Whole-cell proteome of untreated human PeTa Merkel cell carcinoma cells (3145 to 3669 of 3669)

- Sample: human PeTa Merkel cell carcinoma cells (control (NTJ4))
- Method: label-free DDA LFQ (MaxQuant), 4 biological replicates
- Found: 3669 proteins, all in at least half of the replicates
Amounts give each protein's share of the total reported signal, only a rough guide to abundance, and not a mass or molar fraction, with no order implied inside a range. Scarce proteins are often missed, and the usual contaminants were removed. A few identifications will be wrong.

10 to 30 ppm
- AKT2, RAC-beta serine/threonine-protein kinase
- ARHGAP17, Rho GTPase-activating protein 17
- ARID4B, AT-rich interactive domain-containing protein 4B
- ARL2, ADP-ribosylation factor-like protein 2
- ARMCX3, Armadillo repeat-containing X-linked protein 3
- ASPH, Aspartyl/asparaginyl beta-hydroxylase
- BABAM2, BRISC and BRCA1-A complex member 2
- BCCIP, BRCA2 and CDKN1A-interacting protein
- BMI1, Polycomb complex protein BMI-1
- CDC16, Cell division cycle protein 16 homolog
- CEP250, Centrosome-associated protein CEP250
- CKS2, Cyclin-dependent kinases regulatory subunit 2
- CSNK1D, Casein kinase I isoform delta
- CWC15, Spliceosome-associated protein CWC15 homolog
- CYB5R4, Cytochrome b5 reductase 4
- DCAF13, DDB1- and CUL4-associated factor 13
- DNAJC19, Mitochondrial import inner membrane translocase subunit TIM14
- DYRK1A/DYRK1B, Dual specificity tyrosine-phosphorylation-regulated kinase 1A
- EHMT1, Histone-lysine N-methyltransferase EHMT1
- EHMT2, Histone-lysine N-methyltransferase EHMT2
- EIF4ENIF1, Eukaryotic translation initiation factor 4E transporter
- ENOX2, Ecto-NOX disulfide-thiol exchanger 2
- ERCC4, DNA repair endonuclease XPF
- ERLIN2/ERLIN1, Erlin-2
- ERO1B, ERO1-like protein beta
- FAT3, Protocadherin Fat 3
- GALNS, N-acetylgalactosamine-6-sulfatase
- GAMT, Guanidinoacetate N-methyltransferase
- GEMIN4, Gem-associated protein 4
- GFM2, Ribosome-releasing factor 2, mitochondrial
- GMIP, GEM-interacting protein
- GMPR2, GMP reductase 2
- GNAI3, Guanine nucleotide-binding protein G(i) subunit alpha-3
- GOSR1, Golgi SNAP receptor complex member 1
- HCCS, Holocytochrome c-type synthase
- HEATR5B, HEAT repeat-containing protein 5B
- HERC4, Probable E3 ubiquitin-protein ligase HERC4
- HLA-A, HLA class I histocompatibility antigen, A alpha chain
- HMG20B, SWI/SNF-related matrix-associated actin-dependent regulator of chromatin subfamily E member 1-related
- IGFBP5, Insulin-like growth factor-binding protein 5
- INTS11, Integrator complex subunit 11
- IVD, Isovaleryl-CoA dehydrogenase, mitochondrial
- JAG2, Protein jagged-2
- LNPEP, Leucyl-cystinyl aminopeptidase
- LRP11, Low-density lipoprotein receptor-related protein 11
- LYRM7, Complex III assembly factor LYRM7
- MED10, Mediator of RNA polymerase II transcription subunit 10
- METTL14, N(6)-adenosine-methyltransferase non-catalytic subunit METTL14
- METTL3, N(6)-adenosine-methyltransferase catalytic subunit METTL3
- MGAT2, Alpha-1,6-mannosyl-glycoprotein 2-beta-N-acetylglucosaminyltransferase
- MORC2, ATPase MORC2
- MRPL18, Large ribosomal subunit protein uL18m
- MRPL24, Large ribosomal subunit protein uL24m
- MRPS11, Small ribosomal subunit protein uS11m
- MTIF2, Translation initiation factor IF-2, mitochondrial
- MYO5B, Unconventional myosin-Vb
- NCBP3, Nuclear cap-binding protein subunit 3
- NCKIPSD, NCK-interacting protein with SH3 domain
- NDUFAF4, NADH dehydrogenase [ubiquinone] 1 alpha subcomplex assembly factor 4
- NDUFB3, NADH dehydrogenase [ubiquinone] 1 beta subcomplex subunit 3
- NDUFB7, NADH dehydrogenase [ubiquinone] 1 beta subcomplex subunit 7
- NHLRC2, NHL repeat-containing protein 2
- NMRAL1, NmrA-like family domain-containing protein 1
- NOB1, RNA-binding protein NOB1
- NSL1, Kinetochore-associated protein NSL1 homolog
- ORC5, Origin recognition complex subunit 5
- PBX2/PBX3/PBX1, Pre-B-cell leukemia transcription factor 2
- PHAX, Phosphorylated adapter RNA export protein
- PIAS4, E3 SUMO-protein ligase PIAS4
- PIK3CA, Phosphatidylinositol 4,5-bisphosphate 3-kinase catalytic subunit alpha isoform
- PKN1, Serine/threonine-protein kinase N1
- PLEKHA6, Pleckstrin homology domain-containing family A member 6
- PMM2, Phosphomannomutase 2
- PNPLA8, Calcium-independent phospholipase A2-gamma
- POLR1D, DNA-directed RNA polymerases I and III subunit RPAC2
- POLR1E, DNA-directed RNA polymerase I subunit RPA49
- POLR1G, DNA-directed RNA polymerase I subunit RPA34
- POU2F3/POU2F1/POU2F2, POU domain, class 2, transcription factor 3
- PPWD1, Peptidylprolyl isomerase domain and WD repeat-containing protein 1
- PRKAB1, 5'-AMP-activated protein kinase subunit beta-1
- PTER, N-acetyltaurine hydrolase
- PTGR2, Prostaglandin reductase 2
- QTRT1, Queuine tRNA-ribosyltransferase catalytic subunit 1
- RABGAP1, Rab GTPase-activating protein 1
- RALGAPA2, Ral GTPase-activating protein subunit alpha-2
- RAMAC, RNA guanine-N7 methyltransferase activating subunit
- RNF31, E3 ubiquitin-protein ligase RNF31
- RSBN1L, Lysine-specific demethylase RSBN1L
- SCYL1, N-terminal kinase-like protein
- SEC24A, Protein transport protein Sec24A
- SIRT5, NAD-dependent protein deacylase sirtuin-5, mitochondrial
- SLC27A4, Long-chain fatty acid transport protein 4
- SLC39A10, Zinc transporter ZIP10
- SNX4, Sorting nexin-4
- SRPK2, SRSF protein kinase 2
- TACC3, Transforming acidic coiled-coil-containing protein 3
- TAF10, Transcription initiation factor TFIID subunit 10
- TAOK1, Serine/threonine-protein kinase TAO1
- TMEM201, Transmembrane protein 201
- TMX2, Thioredoxin-related transmembrane protein 2
- TOM1, Target of Myb1 membrane trafficking protein
- TOM1L1, TOM1-like protein 1
- TRAPPC1, Trafficking protein particle complex subunit 1
- TRIO, Triple functional domain protein
- TRIR, Telomerase RNA component interacting RNase
- TRMT1, tRNA (guanine(26)-N(2))-dimethyltransferase
- TRMT2A, tRNA (uracil-5-)-methyltransferase homolog A
- UBXN6, UBX domain-containing protein 6
- UCK2, Uridine-cytidine kinase 2
- USP8, Ubiquitin carboxyl-terminal hydrolase 8
- UTP14A, U3 small nucleolar RNA-associated protein 14 homolog A
- VPS13A, Intermembrane lipid transfer protein VPS13A
- VRK3, Serine/threonine-protein kinase VRK3
- WASF2, Actin-binding protein WASF2
- WDR89, WD repeat-containing protein 89
- YES1, Tyrosine-protein kinase Yes
- YME1L1, ATP-dependent zinc metalloprotease YME1L1
- ZNF24, Zinc finger protein 24
- ZNF318, Zinc finger protein 318

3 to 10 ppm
- AACS, Acetoacetyl-CoA synthetase
- ABCB7, Iron-sulfur clusters transporter ABCB7, mitochondrial
- ABHD11, sn-1-specific diacylglycerol lipase ABHD11
- ABHD5, 1-acylglycerol-3-phosphate O-acyltransferase ABHD5
- ACAD8, Isobutyryl-CoA dehydrogenase, mitochondrial
- ACBD6, Acyl-CoA-binding domain-containing protein 6
- ACSL3, Fatty acid CoA ligase Acsl3
- ACSL4, Long-chain-fatty-acid--CoA ligase 4
- ACTR10, Actin-related protein 10
- AFG2A, ATPase family gene 2 protein homolog A
- AGO1, Protein argonaute-1
- AGPAT1, 1-acyl-sn-glycerol-3-phosphate acyltransferase alpha
- AGPAT4, 1-acyl-sn-glycerol-3-phosphate acyltransferase delta
- AGTPBP1, Cytosolic carboxypeptidase 1
- AKAP8, A-kinase anchor protein 8
- ALDH1L2, Mitochondrial 10-formyltetrahydrofolate dehydrogenase
- ANK3, Ankyrin-3
- ANKRD24, Ankyrin repeat domain-containing protein 24
- ANKS1A, Ankyrin repeat and SAM domain-containing protein 1A
- APIP, Methylthioribulose-1-phosphate dehydratase
- ARFGAP1, ADP-ribosylation factor GTPase-activating protein 1
- ARHGAP12, Rho GTPase-activating protein 12
- ARHGAP5, Rho GTPase-activating protein 5
- ARL6IP6, ADP-ribosylation factor-like protein 6-interacting protein 6
- ARMC10, Armadillo repeat-containing protein 10
- ATP6V0A2, V-type proton ATPase 116 kDa subunit a 2
- ATP6V1F, V-type proton ATPase subunit F
- ATRN, Attractin
- ATXN7L3B, Ataxin-7-like protein 3B
- BAD, Bcl2-associated agonist of cell death
- BAG2, BAG family molecular chaperone regulator 2
- BAZ2A, Bromodomain adjacent to zinc finger domain protein 2A
- BCAM, Basal cell adhesion molecule
- BLTP3A, Bridge-like lipid transfer protein family member 3A
- BOD1, Biorientation of chromosomes in cell division protein 1
- BRD1, Bromodomain-containing protein 1
- BRD8, Bromodomain-containing protein 8
- BRF1, Transcription factor IIIB 90 kDa subunit
- BRI3BP, BRI3-binding protein
- BRPF1, Peregrin
- C12orf57, Protein C10
- C1orf198, Uncharacterized protein C1orf198
- C9orf78, Splicing factor C9orf78
- CACTIN, Splicing factor Cactin
- CAND2, Cullin-associated NEDD8-dissociated protein 2
- CARMIL1, F-actin-uncapping protein LRRC16A
- CCDC134, Coiled-coil domain-containing protein 134
- CCDC85C, Coiled-coil domain-containing protein 85C
- CCNH, Cyclin-H
- CCNT2, Cyclin-T2
- CD320, CD320 antigen
- CDC23, Cell division cycle protein 23 homolog
- CDC27, Cell division cycle protein 27 homolog
- CDIPT, CDP-diacylglycerol--inositol 3-phosphatidyltransferase
- CDKAL1, Threonylcarbamoyladenosine tRNA methylthiotransferase
- CDKN2C, Cyclin-dependent kinase 4 inhibitor C
- CERT1, Ceramide transfer protein
- CFL2, Cofilin-2
- CHCHD6, MICOS complex subunit MIC25
- CHD1L, Chromodomain-helicase-DNA-binding protein 1-like
- CLASP2, CLIP-associating protein 2
- CLCN3, H(+)/Cl(-) exchange transporter 3
- CLN5, Bis(monoacylglycero)phosphate synthase CLN5
- CLPTM1, Putative lipid scramblase CLPTM1
- CMC2, COX assembly mitochondrial protein 2 homolog
- CMSS1, Protein CMSS1
- COG4, Conserved oligomeric Golgi complex subunit 4
- COX17, Cytochrome c oxidase copper chaperone
- DAAM1, Disheveled-associated activator of morphogenesis 1
- DAG1, Dystroglycan 1
- DCAF5, DDB1- and CUL4-associated factor 5
- DCAF8, DDB1- and CUL4-associated factor 8
- DCTN6, Dynactin subunit 6
- DDX55, ATP-dependent RNA helicase DDX55
- DERPC, Decreased expression in renal and prostate cancer protein
- DHRS13, Dehydrogenase/reductase SDR family member 13
- DHX34, Probable ATP-dependent RNA helicase DHX34
- DHX8, ATP-dependent RNA helicase DHX8
- DIPK2A, Divergent protein kinase domain 2A
- DLG3, Disks large homolog 3
- DMAP1, DNA methyltransferase 1-associated protein 1
- DMXL2, DmX-like protein 2
- DSCC1, Sister chromatid cohesion protein DCC1
- DUS3L, tRNA-dihydrouridine(47) synthase [NAD(P)(+)]-like
- DUSP23, Dual specificity protein phosphatase 23
- EFS, Embryonal Fyn-associated substrate
- ELF2, ETS-related transcription factor Elf-2
- ELOVL5, Very long chain fatty acid elongase 5
- ELP3, Elongator complex protein 3
- EMC6, ER membrane protein complex subunit 6
- EPN2, Epsin-2
- ERBIN, Erbin
- ERCC2, General transcription and DNA repair factor IIH helicase subunit XPD
- ERLEC1, Endoplasmic reticulum lectin 1
- ESF1, ESF1 homolog
- EXOC6, Exocyst complex component 6
- EXOC7, Exocyst complex component 7
- EXOC8, Exocyst complex component 8
- FAM114A2, Protein FAM114A2
- FAM98A, Protein FAM98A
- FMNL3, Formin-like protein 3
- GBF1, Golgi-specific brefeldin A-resistance guanine nucleotide exchange factor 1
- GCFC2, Intron Large complex component GCFC2
- GCH1, GTP cyclohydrolase 1
- GCLC, Glutamate--cysteine ligase catalytic subunit
- GCLM, Glutamate--cysteine ligase regulatory subunit
- GDPD1, Lysophospholipase D GDPD1
- GET4, Golgi to ER traffic protein 4 homolog
- GFI1B/GFI1, Zinc finger protein Gfi-1b
- GLB1L2, Beta-galactosidase-1-like protein 2
- GNL2, Nucleolar GTP-binding protein 2
- GOLPH3, Golgi phosphoprotein 3
- GPAA1, GPI-anchor transamidase component GPAA1
- GPATCH1, G patch domain-containing protein 1
- GPATCH11, G patch domain-containing protein 11
- GSK3B, Glycogen synthase kinase-3 beta
- GTPBP10, GTP-binding protein 10
- HACL1, 2-hydroxyacyl-CoA lyase 1
- HAX1, HCLS1-associated protein X-1
- HGH1, Protein HGH1 homolog
- HID1, Protein HID1
- HINT3, Adenosine 5'-monophosphoramidase HINT3
- HIRA, Protein HIRA
- HMGN1, Non-histone chromosomal protein HMG-14
- HMGXB4, HMG domain-containing protein 4
- HOMER2, Homer protein homolog 2
- HPCA, Neuron-specific calcium-binding protein hippocalcin
- HSD17B8, (3R)-3-hydroxyacyl-CoA dehydrogenase
- HTATIP2, Protein HTATIP2
- IQSEC1, IQ motif and SEC7 domain-containing protein 1
- IVNS1ABP, Influenza virus NS1A-binding protein
- JMJD6, Bifunctional arginine demethylase and lysyl-hydroxylase JMJD6
- KATNAL1, Katanin p60 ATPase-containing subunit A-like 1
- KCNH1/KCNH5, Voltage-gated delayed rectifier potassium channel KCNH1
- KDM1B, Lysine-specific histone demethylase 2
- KEAP1, Kelch-like ECH-associated protein 1
- KHDRBS2, KH domain-containing, RNA-binding, signal transduction-associated protein 2
- KIAA0319L, Dyslexia-associated protein KIAA0319-like protein
- KMT2D, Histone-lysine N-methyltransferase 2D
- KSR1, Kinase suppressor of Ras 1
- LARP4, La-related protein 4
- LDAH, Lipid droplet-associated hydrolase
- LENG8, Leukocyte receptor cluster member 8
- LETMD1, LETM1 domain-containing protein 1
- LMAN2L, VIP36-like protein
- LY6H, Lymphocyte antigen 6H
- MAEA, E3 ubiquitin-protein transferase MAEA
- MALSU1, Mitochondrial assembly of ribosomal large subunit protein 1
- MAN1A2, Mannosyl-oligosaccharide 1,2-alpha-mannosidase IB
- MAN2B2, Epididymis-specific alpha-mannosidase
- MAP2K3/MAP2K6, Dual specificity mitogen-activated protein kinase kinase 3
- MAP7D2, MAP7 domain-containing protein 2
- MARS2, Methionine--tRNA ligase, mitochondrial
- MAX, Protein max
- MAZ, Myc-associated zinc finger protein
- MCUR1, Mitochondrial calcium uniporter regulator 1
- MED18, Mediator of RNA polymerase II transcription subunit 18
- MED22, Mediator of RNA polymerase II transcription subunit 22
- MED29, Mediator of RNA polymerase II transcription subunit 29
- MED6, Mediator of RNA polymerase II transcription subunit 6
- METTL13, eEF1A lysine and N-terminal methyltransferase
- MGAT5, Alpha-1,6-mannosylglycoprotein 6-beta-N-acetylglucosaminyltransferase A
- MGMT, Methylated-DNA--protein-cysteine methyltransferase
- MICAL1, [F-actin]-monooxygenase MICAL1
- MLST8, Target of rapamycin complex subunit LST8
- MOB4, MOB-like protein phocein
- MRFAP1, MORF4 family-associated protein 1
- MRPL22, Large ribosomal subunit protein uL22m
- MRPL28, Large ribosomal subunit protein bL28m
- MRPL35, Large ribosomal subunit protein bL35m
- MRPS16, Small ribosomal subunit protein bS16m
- MRPS2, Small ribosomal subunit protein uS2m
- MRPS7, Small ribosomal subunit protein uS7m
- MSMO1, Methylsterol monooxygenase 1
- MT-ND4, NADH-ubiquinone oxidoreductase chain 4
- MTCL2, Microtubule cross-linking factor 2
- MZT2B/MZT2A, Mitotic-spindle organizing protein 2B
- NAA30, N-alpha-acetyltransferase 30
- NACC1, Nucleus accumbens-associated protein 1
- NCOR2, Nuclear receptor corepressor 2
- NDUFA3, NADH dehydrogenase [ubiquinone] 1 alpha subcomplex subunit 3
- NDUFA6, NADH dehydrogenase [ubiquinone] 1 alpha subcomplex subunit 6
- NEDD1, Protein NEDD1
- NEMF, Ribosome quality control complex subunit NEMF
- NEPRO, Nucleolus and neural progenitor protein
- NFYC, Nuclear transcription factor Y subunit gamma
- NIFK, MKI67 FHA domain-interacting nucleolar phosphoprotein
- NISCH, Nischarin
- NIT1, Deaminated glutathione amidase
- NOL4L/NOL4, Nucleolar protein 4-like
- NOTCH1, Neurogenic locus notch homolog protein 1
- NR2C2AP, Nuclear receptor 2C2-associated protein
- NRCAM, Neuronal cell adhesion molecule
- NSUN5/NSUN5P2, 28S rRNA (cytosine-C(5))-methyltransferase
- NTHL1, Endonuclease III-like protein 1
- NUBP2, Cytosolic Fe-S cluster assembly factor NUBP2
- NUCKS1, Nuclear ubiquitous casein and cyclin-dependent kinase substrate 1
- NUDCD2, NudC domain-containing protein 2
- NUDT4B/NUDT4/NUDT11/…, Diphosphoinositol polyphosphate phosphohydrolase NUDT4B
- NUMBL, Numb-like protein
- NUP35, Nucleoporin NUP35
- OARD1, ADP-ribose glycohydrolase OARD1
- P4HTM, Transmembrane prolyl 4-hydroxylase
- PAAF1, Proteasomal ATPase-associated factor 1
- PARP2, Poly [ADP-ribose] polymerase 2
- PCBP4, Poly(rC)-binding protein 4
- PCGF6, Polycomb group RING finger protein 6
- PDCL3, Phosducin-like protein 3
- PEA15, Astrocytic phosphoprotein PEA-15
- PEF1, Peflin
- PEX14, Peroxisomal membrane protein PEX14
- PHF14, PHD finger protein 14
- PI4KB, Phosphatidylinositol 4-kinase beta
- PIGG, GPI ethanolamine phosphate transferase 2, catalytic subunit
- PIK3R4, Phosphoinositide 3-kinase regulatory subunit 4
- PIP4K2C, Phosphatidylinositol 5-phosphate 4-kinase type-2 gamma
- PKIB, cAMP-dependent protein kinase inhibitor beta
- PLA2G15, Lysosomal phospholipase A and acyltransferase
- PLIN3, Perilipin-3
- PLSCR1, Phospholipid scramblase 1
- PMS2, Mismatch repair endonuclease PMS2
- POGLUT3, Protein O-glucosyltransferase 3
- POU3F2/POU3F3, POU domain, class 3, transcription factor 2
- PPAN, Suppressor of SWI4 1 homolog
- PPIG, Peptidyl-prolyl cis-trans isomerase G
- PPP1R13L, RelA-associated inhibitor
- PPP1R1B, Protein phosphatase 1 regulatory subunit 1B
- PPP2R5C, Serine/threonine-protein phosphatase 2A 56 kDa regulatory subunit gamma isoform
- PPT2, Lysosomal thioesterase PPT2
- PRORP, Mitochondrial ribonuclease P catalytic subunit
- PSME4, Proteasome activator complex subunit 4
- PTPRK, Receptor-type tyrosine-protein phosphatase kappa
- PUM2, Pumilio homolog 2
- PUS1, Pseudouridylate synthase 1 homolog
- PUS7, Pseudouridylate synthase 7 homolog
- PVR, Poliovirus receptor
- PWP1, Periodic tryptophan protein 1 homolog
- PYM1, Partner of Y14 and mago
- QTRT2, Queuine tRNA-ribosyltransferase accessory subunit 2
- RAB6B, Ras-related protein Rab-6B
- RABEP1, Rab GTPase-binding effector protein 1
- RABGEF1, Rab5 GDP/GTP exchange factor
- RALB, Ras-related protein Ral-B
- RALGPS2, Ras-specific guanine nucleotide-releasing factor RalGPS2
- RAP2A, Ras-related protein Rap-2a
- RCE1, CAAX prenyl protease 2
- RELA, Transcription factor p65
- RELL1, RELT-like protein 1
- RIDA, 2-iminobutanoate/2-iminopropanoate deaminase
- RIOX2, Ribosomal oxygenase 2
- ROCK1, Rho-associated protein kinase 1
- RP2, Protein XRP2
- RPIA, Ribose-5-phosphate isomerase
- RPP40, Ribonuclease P protein subunit p40
- RPS4Y1, Small ribosomal subunit protein eS4, Y isoform 1
- RREB1, Ras-responsive element-binding protein 1
- RRP1, Ribosomal RNA processing protein 1 homolog A
- S100A14, Protein S100-A14
- SALL2, Sal-like protein 2
- SCAF11, Protein SCAF11
- SDE2, Splicing regulator SDE2
- SEC61B, Protein transport protein Sec61 subunit beta
- SENP3, Sentrin-specific protease 3
- SENP6, Sentrin-specific protease 6
- SEZ6L2/SEZ6L, Seizure 6-like protein 2
- SFSWAP, Splicing factor, suppressor of white-apricot homolog
- SGF29, SAGA-associated factor 29
- SLBP, Histone RNA hairpin-binding protein
- SLC17A5, Sialin
- SLC25A25, Mitochondrial adenyl nucleotide antiporter SLC25A25
- SLC25A40, Mitochondrial glutathione transporter SLC25A40
- SLC39A7, Zinc transporter SLC39A7
- SLC7A4, Cationic amino acid transporter 4
- SLIT1, Slit homolog 1 protein
- SMC6, Structural maintenance of chromosomes protein 6
- SMIM20, Small integral membrane protein 20
- SNTB2, Beta-2-syntrophin
- SNX30, Sorting nexin-30
- SP1, Transcription factor Sp1
- SP3, Transcription factor Sp3
- SPATS2, Spermatogenesis-associated serine-rich protein 2
- SPECC1L, Cytospin-A
- SPG7, Mitochondrial inner membrane m-AAA protease component paraplegin
- SPINT1, Kunitz-type protease inhibitor 1
- SRBD1, S1 RNA-binding domain-containing protein 1
- SRP19, Signal recognition particle 19 kDa protein
- SRSF4, Serine/arginine-rich splicing factor 4
- STEEP1, STING ER exit protein
- STK17B, Serine/threonine-protein kinase 17B
- STX12, Syntaxin-12
- STX6, Syntaxin-6
- STX8, Syntaxin-8
- STXBP3, Syntaxin-binding protein 3
- SUDS3, Sin3 histone deacetylase corepressor complex component SDS3
- SV2A, Synaptic vesicle glycoprotein 2A
- SYNJ1, Synaptojanin-1
- TAF5, Transcription initiation factor TFIID subunit 5
- TASOR2, Protein TASOR 2
- TCEAL4, Transcription elongation factor A protein-like 4
- TCF20, Transcription factor 20
- TFB2M, Dimethyladenosine transferase 2, mitochondrial
- TFDP1, Transcription factor Dp-1
- THAP11, THAP domain-containing protein 11
- THAP12, 52 kDa repressor of the inhibitor of the protein kinase
- TIMM29, Mitochondrial import inner membrane translocase subunit Tim29
- TLK2, Serine/threonine-protein kinase tousled-like 2
- TMEM165, Putative divalent cation/proton antiporter TMEM165
- TMEM192, Transmembrane protein 192
- TMEM30A, Cell cycle control protein 50A
- TMEM70, Transmembrane protein 70, mitochondrial
- TMEM87A, Transmembrane protein 87A
- TOE1, Target of EGR1 protein 1
- TOP3B, DNA topoisomerase 3-beta-1
- TOR1B, Torsin-1B
- TOX4, TOX high mobility group box family member 4
- TP73, Tumor protein p73
- TRAF2, TNF receptor-associated factor 2
- TRIM27, Zinc finger protein RFP
- TRIM29, Tripartite motif-containing protein 29
- TRIP10, Cdc42-interacting protein 4
- TSC22D4, TSC22 domain family protein 4
- TSSC4, U5 small nuclear ribonucleoprotein TSSC4
- TTC1, Tetratricopeptide repeat protein 1
- TTC19, Tetratricopeptide repeat protein 19, mitochondrial
- TXNRD2, Thioredoxin reductase 2, mitochondrial
- UAP1, UDP-N-acetylhexosamine pyrophosphorylase
- UBAC2, Ubiquitin-associated domain-containing protein 2
- UBE2Q1/UBE2Q2, Ubiquitin-conjugating enzyme E2 Q1
- UBE2V1, Ubiquitin-conjugating enzyme E2 variant 1
- UBL7, Ubiquitin-like protein 7
- UBR1, E3 ubiquitin-protein ligase UBR1
- USP24, Ubiquitin carboxyl-terminal hydrolase 24
- UTP20, Small subunit processome component 20 homolog
- UTP23, rRNA-processing protein UTP23 homolog
- VANGL2, Vang-like protein 2
- VCPIP1, Deubiquitinating protein VCPIP1
- VIPAS39, Spermatogenesis-defective protein 39 homolog
- VPS16, Vacuolar protein sorting-associated protein 16 homolog
- VPS52, Vacuolar protein sorting-associated protein 52 homolog
- WASHC4, WASH complex subunit 4
- WDR3, WD repeat-containing protein 3
- WDR70, WD repeat-containing protein 70
- WNK2, Serine/threonine-protein kinase WNK2
- XRCC4, DNA repair protein XRCC4
- YEATS2, YEATS domain-containing protein 2
- ZC2HC1A, Zinc finger C2HC domain-containing protein 1A
- ZDBF2, DBF4-type zinc finger-containing protein 2
- ZFP91, E3 ubiquitin-protein ligase ZFP91
- ZMYM4, Zinc finger MYM-type protein 4
- ZNF121, Zinc finger protein 121
- ZNF146, Zinc finger protein OZF
- ZNF512, Zinc finger protein 512
- ZNF536, Zinc finger protein 536

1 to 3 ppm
- ACAD10, Acyl-CoA dehydrogenase family member 10
- AGPAT5, 1-acyl-sn-glycerol-3-phosphate acyltransferase epsilon
- AP1G2, AP-1 complex subunit gamma-like 2
- AP3S2, AP-3 complex subunit sigma-2
- ARIH1, E3 ubiquitin-protein ligase ARIH1
- ARL6, ADP-ribosylation factor-like protein 6
- ARMH3, Armadillo-like helical domain-containing protein 3
- ASPM, Abnormal spindle-like microcephaly-associated protein
- BABAM1, BRISC and BRCA1-A complex member 1
- BAP1, Ubiquitin carboxyl-terminal hydrolase BAP1
- BCOR, BCL-6 corepressor
- BICRA, BRD4-interacting chromatin-remodeling complex-associated protein
- CADM3, Cell adhesion molecule 3
- DDX51, ATP-dependent RNA helicase DDX51
- DNAJC5, DnaJ homolog subfamily C member 5
- DPF3, Zinc finger protein DPF3
- DPP6, A-type potassium channel modulatory protein DPP6
- ENO3, Beta-enolase
- EPS8, Epidermal growth factor receptor kinase substrate 8
- ERF, ETS domain-containing transcription factor ERF
- EXOC6B, Exocyst complex component 6B
- GNAI1, Guanine nucleotide-binding protein G(i) subunit alpha-1
- KCTD15, BTB/POZ domain-containing protein KCTD15
- KTI12, Protein KTI12 homolog
- LARP1B, La-related protein 1B
- MAPK9, Mitogen-activated protein kinase 9
- MBLAC2, Acyl-coenzyme A thioesterase MBLAC2
- METTL16, RNA N(6)-adenosine-methyltransferase METTL16
- NCOA2, Nuclear receptor coactivator 2
- PAWR, PRKC apoptosis WT1 regulator protein
- PPP4R1, Serine/threonine-protein phosphatase 4 regulatory subunit 1
- PRDM2, PR domain zinc finger protein 2
- RER1, Protein RER1
- RUNDC3A, RUN domain-containing protein 3A
- S100A16, Protein S100-A16
- SETMAR, Histone-lysine N-methyltransferase SETMAR
- SLC25A19, Mitochondrial thiamine pyrophosphate carrier
- SPPL2B, Signal peptide peptidase-like 2B
- SYNGR2, Synaptogyrin-2
- TANC2, Protein TANC2
- TBC1D22B, TBC1 domain family member 22B
- TCEANC2, Transcription elongation factor A N-terminal and central domain-containing protein 2
- TGFBR1, TGF-beta receptor type-1
- TGFBRAP1, Transforming growth factor-beta receptor-associated protein 1
- TMEM209, Transmembrane protein 209
- TRAFD1, TRAF-type zinc finger domain-containing protein 1
- TXNDC16, Thioredoxin domain-containing protein 16
- ZC3H18, Zinc finger CCCH domain-containing protein 18
- ZNF384, Zinc finger protein 384
- ZNF654, Zinc finger protein 654

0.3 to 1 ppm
- NFXL1, NF-X1-type zinc finger protein NFXL1
- RTN4RL2, Reticulon-4 receptor-like 2
- VPS39, Vam6/Vps39-like protein